ALG12 (Mannosyltransferase), Gallus gallus

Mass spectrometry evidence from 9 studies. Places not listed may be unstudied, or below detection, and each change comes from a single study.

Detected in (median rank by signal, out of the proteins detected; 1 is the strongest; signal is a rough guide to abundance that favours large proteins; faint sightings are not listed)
- chondrogenic micromass culture: no. 950 of 5900 (1 study)
- midbrain: no. 1400 of 5800 (1 study)
- liver: no. 1500 of 3300 (2 studies, 840 to 2100)
- DT40 cells: no. 3000 of 5100 (2 studies, 1900 to 4100)
- brain: no. 3500 of 6300 (1 study)
- bursa of Fabricius (Gallus gallus with Reticuloendotheliosis virus): no. 3500 of 5600 (1 study)

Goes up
- day 15 vs day 1 of chondrogenic culture [chondrogenic micromass cultures from chicken embryonic limb bud chondroprogenitor cells]: 2.9-fold (n=3)
- day 6 vs day 1 of chondrogenic culture [chondrogenic micromass cultures from chicken embryonic limb bud chondroprogenitor cells]: 2.3-fold (n=3)

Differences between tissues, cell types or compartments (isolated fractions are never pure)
- migrasomes (collagen) vs cell body [Gallus gallus embryo cells]: 4.2-fold higher (n=3)
- migrasomes (trypsin) vs cell body [Gallus gallus embryo cells]: 3.6-fold higher (n=2)